Bos taurus VMA22 Vacuolar ATPase assembly protein VMA22 [Q3SZB5]

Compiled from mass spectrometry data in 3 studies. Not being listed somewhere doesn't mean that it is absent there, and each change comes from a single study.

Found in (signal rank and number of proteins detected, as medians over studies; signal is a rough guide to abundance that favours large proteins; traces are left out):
  endometrial epithelial cells | no. 1100 of 1700 (1 study)
  testis | no. 2900 of 4400 (1 study)

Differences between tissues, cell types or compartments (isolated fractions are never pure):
  outer cortex region 1 vs outer cortex region 2 — insoluble fraction of lens cortex fiber cells from bovine lenses — 1.9× higher (n=4)